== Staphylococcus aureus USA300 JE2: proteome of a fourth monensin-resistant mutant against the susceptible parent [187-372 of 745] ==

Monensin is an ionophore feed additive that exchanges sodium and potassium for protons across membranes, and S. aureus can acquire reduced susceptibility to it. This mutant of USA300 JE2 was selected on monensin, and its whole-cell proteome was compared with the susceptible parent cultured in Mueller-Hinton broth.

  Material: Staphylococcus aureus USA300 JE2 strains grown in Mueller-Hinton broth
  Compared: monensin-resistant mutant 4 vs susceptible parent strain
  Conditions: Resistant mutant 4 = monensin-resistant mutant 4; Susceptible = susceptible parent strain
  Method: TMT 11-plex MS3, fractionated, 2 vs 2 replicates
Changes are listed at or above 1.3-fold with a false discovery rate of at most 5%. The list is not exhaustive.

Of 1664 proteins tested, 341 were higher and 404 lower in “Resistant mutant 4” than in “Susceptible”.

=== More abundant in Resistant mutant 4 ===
Gene name,Name,Fold,Replicates agreeing,q
SAOUHSC_01888,"Riboflavin synthase, alpha subunit",1.9×,2/2,0.0002
SAOUHSC_02815,MFS domain-containing protein,1.9×,2/2,0.0003
SAOUHSC_00211,IU_nuc_hydro domain-containing protein,1.9×,2/2,0.0002
uppP,Undecaprenyl-diphosphatase,1.9×,2/2,0.0004
rot,HTH-type transcriptional regulator rot,1.9×,2/2,0.0003
SAOUHSC_01918,Excalibur domain-containing protein,1.9×,2/2,0.006
SAOUHSC_00897,GP-PDE domain-containing protein,1.8×,2/2,0.002
SAOUHSC_00160,MurR/RpiR family transcriptional regulator,1.8×,2/2,0.0002
pyrC,Dihydroorotase,1.8×,2/2,7e-05
SAOUHSC_02681,Nitrate reductase (quinone),1.8×,2/2,0.0002
rocA,1-pyrroline-5-carboxylate dehydrogenase,1.8×,2/2,0.0002
SAOUHSC_01274,Glycerol uptake operon antiterminator regulatory protein,1.8×,2/2,7e-05
SAOUHSC_01901,Transaldolase,1.8×,2/2,8e-05
rpmB,Large ribosomal subunit protein bL28,1.8×,2/2,0.0002
SAOUHSC_03030,Na(+)/dicarboxylate symporter,1.8×,2/2,8e-05
pdp,Pyrimidine-nucleoside phosphorylase,1.8×,2/2,0.0004
pyrE,Orotate phosphoribosyltransferase,1.8×,2/2,0.002
trmD,tRNA (guanine-N(1)-)-methyltransferase,1.8×,2/2,8e-05
ald2,Alanine dehydrogenase 2,1.8×,2/2,0.0004
rplP,Large ribosomal subunit protein uL16,1.8×,2/2,0.0002
rnpA,Ribonuclease P protein component,1.7×,2/2,9e-05
SAOUHSC_01062,UPF0358 protein SAOUHSC_01062,1.7×,2/2,0.003
SAOUHSC_02713,Aminotran_1_2 domain-containing protein,1.7×,2/2,0.0008
SAOUHSC_02400,PTS system mannitol-specific EIICB component,1.7×,2/2,0.001
rplB,Large ribosomal subunit protein uL2,1.7×,2/2,0.0001
clfB,Clumping factor B,1.7×,2/2,0.0003
SAOUHSC_00838,DUF1963 domain-containing protein,1.7×,2/2,0.0003
SAOUHSC_02806,"Gluconate permease, putative",1.7×,2/2,0.005
SAOUHSC_01287,Glutamine synthetase,1.7×,2/2,0.0002
SAOUHSC_00716,DoxX family protein,1.7×,2/2,0.0001
SAOUHSC_01199,3-oxoacyl-[acyl-carrier-protein] reductase,1.7×,2/2,0.0001
SAOUHSC_02860,"HMG-CoA synthase, putative",1.7×,2/2,0.0001
pyrG,CTP synthase,1.7×,2/2,0.0001
SAOUHSC_00875,Pyr_redox_2 domain-containing protein,1.7×,2/2,0.0004
SAOUHSC_00909,Cof-type HAD-IIB family hydrolase,1.7×,2/2,0.0001
SAOUHSC_01931,SMEK domain-containing protein,1.7×,2/2,0.0001
hutU,Urocanate hydratase,1.7×,2/2,0.0004
menA,"1,4-dihydroxy-2-naphthoate octaprenyltransferase",1.7×,2/2,0.0003
SAOUHSC_02629,"Drug resistance transporter, EmrB/QacA subfamily, putative",1.7×,2/2,0.02
psuG,Pseudouridine-5'-phosphate glycosidase,1.7×,2/2,0.005
SAOUHSC_01802,Citrate synthase (unknown stereospecificity),1.7×,2/2,0.0004
SAOUHSC_02243,Uncharacterized leukocidin-like protein 2,1.6×,2/2,0.003
SAOUHSC_02245,Class I SAM-dependent methyltransferase,1.6×,2/2,0.0002
cshA,DEAD-box ATP-dependent RNA helicase CshA,1.6×,2/2,0.0002
SAOUHSC_02090,Conserved hypothetical phage protein,1.6×,2/2,0.0005
SAOUHSC_00336,Probable acetyl-CoA acyltransferase,1.6×,2/2,0.0001
mnhD1,Na(+)/H(+) antiporter subunit D1,1.6×,2/2,0.0004
SAOUHSC_01198,Malonyl CoA-acyl carrier protein transacylase,1.6×,2/2,0.0001
sbi,Immunoglobulin-binding protein Sbi,1.6×,2/2,0.001
SAOUHSC_01670,Cytidine deaminase,1.6×,2/2,0.0001
SAOUHSC_00526,RNA-binding protein SAOUHSC_00526,1.6×,2/2,0.0001
rpsN,Small ribosomal subunit protein uS14A,1.6×,2/2,0.0001
SAOUHSC_00655,DhaK domain-containing protein,1.6×,2/2,0.0002
SAOUHSC_01077,DUF177 domain-containing protein,1.6×,2/2,0.0004
rpsL,Small ribosomal subunit protein uS12,1.6×,2/2,0.001
lacG,6-phospho-beta-galactosidase,1.6×,2/2,0.0004
tarI',Ribitol-5-phosphate cytidylyltransferase 2,1.6×,2/2,0.0002
mnhA1,Na(+)/H(+) antiporter subunit A1,1.6×,2/2,0.0002
rplM,Large ribosomal subunit protein uL13,1.6×,2/2,0.0002
rplF,Large ribosomal subunit protein uL6,1.6×,2/2,0.0002
SAOUHSC_00204,Flavohemoglobin,1.6×,2/2,0.0003
SAOUHSC_02125,His repressor,1.6×,2/2,0.0002
pyrR,Bifunctional protein PyrR,1.6×,2/2,0.0002
SAOUHSC_00153,"Indolepyruvate decarboxylase, putative",1.6×,2/2,0.0002
dltA,D-alanine--D-alanyl carrier protein ligase,1.6×,2/2,0.0002
arcC1,Carbamate kinase 1,1.6×,2/2,0.0009
glpK,Glycerol kinase,1.6×,2/2,0.0002
SAOUHSC_01459,DUF4889 domain-containing protein,1.6×,2/2,0.007
SAOUHSC_02980,Isochorismatase domain-containing protein,1.6×,2/2,0.001
rplK,Large ribosomal subunit protein uL11,1.5×,2/2,0.0002
SAOUHSC_00917,YbhB/YbcL family Raf kinase inhibitor-like protein,1.5×,2/2,0.001
nanA,N-acetylneuraminate lyase,1.5×,2/2,0.0007
coaW,Type II pantothenate kinase,1.5×,2/2,0.0002
SAOUHSC_01064,Pyruvate carboxylase,1.5×,2/2,0.0002
SAOUHSC_02839,L-serine dehydratase,1.5×,2/2,0.002
rplS,Large ribosomal subunit protein bL19,1.5×,2/2,0.0002
SAOUHSC_01275,Aquaporin family protein,1.5×,2/2,0.0007
rpsC,Small ribosomal subunit protein uS3,1.5×,2/2,0.0004
rplX,Large ribosomal subunit protein uL24,1.5×,2/2,0.0002
SAOUHSC_01110,Fibrinogen-binding protein,1.5×,2/2,0.009
SAOUHSC_02389,"Cation efflux family protein, putative",1.5×,2/2,0.0002
parE,DNA topoisomerase 4 subunit B,1.5×,2/2,0.0005
rpsI,Small ribosomal subunit protein uS9,1.5×,2/2,0.0002
SAOUHSC_00345,Cytosolic protein,1.5×,2/2,0.0006
SAOUHSC_01074,Uncharacterized protein,1.5×,2/2,0.0002
rplU,Large ribosomal subunit protein bL21,1.5×,2/2,0.0002
rho,Transcription termination factor Rho,1.5×,2/2,0.0002
rplW,Large ribosomal subunit protein uL23,1.5×,2/2,0.0005
SAOUHSC_00308,Lipoate--protein ligase,1.5×,2/2,0.0004
SAOUHSC_01285,HTH merR-type domain-containing protein,1.5×,2/2,0.001
SAOUHSC_00565,YwdI family protein,1.5×,2/2,0.001
fumC,Fumarate hydratase class II,1.5×,2/2,0.002
SAOUHSC_00488,Cysteine synthase,1.5×,2/2,0.0003

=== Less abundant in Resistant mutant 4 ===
Gene,Protein,Fold,Replicates agreeing,q
SAOUHSC_02373,L-aspartate--L-methionine ligase,3×,2/2,6e-05
SAOUHSC_02832,ABC transporter domain-containing protein,3×,2/2,4e-05
SAOUHSC_03022,UPF0312 protein SAOUHSC_03022,2.9×,2/2,2e-05
asp1,Accessory Sec system protein Asp1,2.9×,2/2,4e-05
thrB,Homoserine kinase,2.9×,2/2,2e-05
SAOUHSC_00426,Lipoprotein,2.9×,2/2,2e-05
SAOUHSC_01399,Uncharacterized hydrolase SAOUHSC_01399,2.8×,2/2,2e-05
SAOUHSC_00690,Uncharacterized protein,2.8×,2/2,2e-05
SAOUHSC_00120,UDP-N-acetylglucosamine 2-epimerase,2.8×,2/2,4e-05
SAOUHSC_00058,MFS domain-containing protein,2.8×,2/2,8e-05
hchA,Protein/nucleic acid deglycase HchA,2.8×,2/2,2e-05
SAOUHSC_00713,Glyco_trans_2-like domain-containing protein,2.7×,2/2,8e-05
SAOUHSC_01855,UPF0478 protein SAOUHSC_01855,2.7×,2/2,2e-05
SAOUHSC_02810,HTH merR-type domain-containing protein,2.7×,2/2,2e-05
SAOUHSC_00927,"Oligopeptide ABC transporter, substrate-binding protein, putative",2.7×,2/2,2e-05
SAOUHSC_02995,Flavin_Reduct domain-containing protein,2.7×,2/2,2e-05
SAOUHSC_00115,Non-specific protein-tyrosine kinase,2.7×,2/2,4e-05
essE,Type VII secretion system protein EsaE,2.7×,2/2,3e-05
SAOUHSC_00121,"Capsular polysaccharide synthesis enzyme O-acetyl transferase Cap5H, putative",2.6×,2/2,0.0002
rsbV,Anti-sigma-B factor antagonist,2.6×,2/2,2e-05
dapB,4-hydroxy-tetrahydrodipicolinate reductase,2.6×,2/2,3e-05
SAOUHSC_00925,ABC transporter domain-containing protein,2.6×,2/2,3e-05
hisC,Histidinol-phosphate aminotransferase,2.6×,2/2,7e-05
nikD,Nickel import system ATP-binding protein NikD,2.6×,2/2,4e-05
SAOUHSC_01991,"ABC transporter, permease protein, putative",2.6×,2/2,6e-05
SAOUHSC_00324,"Ribosomal-protein-serine acetyltransferase, putative",2.6×,2/2,4e-05
mtlD,Mannitol-1-phosphate 5-dehydrogenase,2.6×,2/2,6e-05
thiM,Hydroxyethylthiazole kinase,2.6×,2/2,0.0007
SAOUHSC_01320,Homoserine dehydrogenase,2.5×,2/2,3e-05
SAOUHSC_02912,3-dmu-9_3-mt domain-containing protein,2.5×,2/2,0.002
sspB,Staphopain B,2.5×,2/2,0.0002
ilvA,L-threonine dehydratase biosynthetic IlvA,2.5×,2/2,0.001
leuA,2-isopropylmalate synthase,2.5×,2/2,3e-05
SAOUHSC_01709,"Acetyl-CoA carboxylase, biotin carboxylase, putative",2.5×,2/2,6e-05
SAOUHSC_00114,"Capsular polysaccharide biosynthesis protein, putative",2.5×,2/2,8e-05
SAOUHSC_00129,UDP-N-acetylglucosamine 2-epimerase,2.4×,2/2,4e-05
SAOUHSC_02830,D-lactate dehydrogenase,2.4×,2/2,7e-05
SAOUHSC_01384,Phosphate-specific transport system accessory protein PhoU,2.4×,2/2,0.0003
SAOUHSC_02363,Putative aldehyde dehydrogenase,2.4×,2/2,5e-05
SAOUHSC_00145,ACPS domain-containing protein,2.4×,2/2,3e-05
SAOUHSC_01321,Threonine synthase,2.4×,2/2,4e-05
isaB,Immunodominant staphylococcal antigen B,2.4×,2/2,0.0006
SAOUHSC_00468,RidA family protein,2.4×,2/2,5e-05
SAOUHSC_00135,DUF4242 domain-containing protein,2.4×,2/2,4e-05
atl,Bifunctional autolysin,2.4×,2/2,3e-05
SAOUHSC_00989,Aminotransferase,2.4×,2/2,3e-05
SAOUHSC_01990,"Amino acid ABC transporter, ATP-binding protein, putative",2.4×,2/2,3e-05
SAOUHSC_02460,Aldo_ket_red domain-containing protein,2.4×,2/2,3e-05
SAOUHSC_02930,Signal transduction protein TRAP,2.4×,2/2,0.0003
SAOUHSC_02645,Uncharacterized HTH-type transcriptional regulator SAOUHSC_02645,2.4×,2/2,0.0004
fdhD,Sulfur carrier protein FdhD,2.4×,2/2,3e-05
SAOUHSC_01728,Bac_luciferase domain-containing protein,2.3×,2/2,3e-05
SAOUHSC_00118,"Capsular polysaccharide biosynthesis protein Cap5E, putative",2.3×,2/2,6e-05
SAOUHSC_00553,3-hexulose-6-phosphate synthase,2.3×,2/2,5e-05
SAOUHSC_02779,DUF1413 domain-containing protein,2.3×,2/2,8e-05
SAOUHSC_01852,Chorismate mutase domain-containing protein,2.3×,2/2,8e-05
SAOUHSC_01712,AHS1 domain-containing protein,2.3×,2/2,3e-05
SAOUHSC_01021,ABC transporter domain-containing protein,2.3×,2/2,0.03
sle1,N-acetylmuramoyl-L-alanine amidase sle1,2.3×,2/2,0.0006
SAOUHSC_00808,DUF5067 domain-containing protein,2.3×,2/2,9e-05
SAOUHSC_01768,DNA-3-methyladenine glycosylase I,2.3×,2/2,4e-05
SAOUHSC_02308,YdbS-like PH domain-containing protein,2.3×,2/2,3e-05
SAOUHSC_00663,N-acetyltransferase domain-containing protein,2.2×,2/2,4e-05
SAOUHSC_02320,Uncharacterized protein,2.2×,2/2,0.0001
SAOUHSC_01890,NAD_binding_9 domain-containing protein,2.2×,2/2,0.0002
SAOUHSC_01580,Phi PVL ORF 30-like protein,2.2×,2/2,5e-05
SAOUHSC_00125,"Cap5L protein/glycosyltransferase, putative",2.2×,2/2,5e-05
SAOUHSC_02309,YdbS-like PH domain-containing protein,2.2×,2/2,9e-05
SAOUHSC_01833,D-3-phosphoglycerate dehydrogenase,2.2×,2/2,7e-05
SAOUHSC_02650,Uncharacterized lipoprotein SAOUHSC_02650,2.2×,2/2,4e-05
hutG,Formimidoylglutamase,2.2×,2/2,4e-05
sodA,Superoxide dismutase [Mn] 1,2.2×,2/2,4e-05
apt,Adenine phosphoribosyltransferase,2.2×,2/2,0.0002
SAOUHSC_00581,FAD-containing oxidoreductase,2.2×,2/2,0.0004
SAOUHSC_02467,Alpha-acetolactate decarboxylase,2.2×,2/2,6e-05
SAOUHSC_01969,YtxH domain-containing protein,2.2×,2/2,4e-05
SAOUHSC_00013,AB hydrolase-1 domain-containing protein,2.2×,2/2,0.002
SAOUHSC_01030,Glutaredoxin domain-containing protein,2.2×,2/2,0.0006
nikB,Nickel import system permease protein NikB,2.2×,2/2,8e-05
SAOUHSC_02581,DUF1641 domain-containing protein,2.2×,2/2,9e-05
SAOUHSC_02829,Putative NAD(P)H nitroreductase SAOUHSC_02829,2.2×,2/2,4e-05
SAOUHSC_03019,"ABC transporter, ATP-binding protein, putative",2.2×,2/2,0.0002
SAOUHSC_00122,"Capsular polysaccharide biosynthesis protein Cap5I, putative",2.2×,2/2,0.0001
SAOUHSC_00922,DUF3899 domain-containing protein,2.1×,2/2,0.0002
SAOUHSC_01922,Uncharacterized protein,2.1×,2/2,0.0001
SAOUHSC_00686,Uncharacterized protein,2.1×,2/2,4e-05
tyrA,Prephenate dehydrogenase,2.1×,2/2,4e-05
SAOUHSC_00893,"FMN oxidoreductase, putative",2.1×,2/2,4e-05
SAOUHSC_02852,HTH lysR-type domain-containing protein,2.1×,2/2,4e-05
SAOUHSC_02145,Uncharacterized protein,2.1×,2/2,0.0001
SAOUHSC_02811,RelA_SpoT domain-containing protein,2.1×,2/2,9e-05
SAOUHSC_01711,AHS2 domain-containing protein,2.1×,2/2,4e-05
SAOUHSC_00712,Aldo_ket_red domain-containing protein,2.1×,2/2,6e-05